Lrrc36 Leucine-rich repeat-containing protein 36 in Mus musculus [Q3V0M2]

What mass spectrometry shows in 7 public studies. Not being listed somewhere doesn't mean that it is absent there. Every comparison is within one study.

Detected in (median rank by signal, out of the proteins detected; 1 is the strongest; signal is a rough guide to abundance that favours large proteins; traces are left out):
- round spermatids — #2000 of 6100 (2 studies, 1400 to 2500)
- sperm — #1700 of 2700 (1 study)
- testis — #3700 of 8400 (1 study)
- brain endothelial cells — #3800 of 7200 (1 study)
- forebrain — #5300 of 7600 (1 study)

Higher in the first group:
- sorted male germ cells from mouse testis; round spermatids vs late diplotene spermatocytes: 1.8× (n=3)

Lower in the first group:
- testes of adult mice; Mov10l1 conditional knockout vs littermate control: 2.5× (n=5)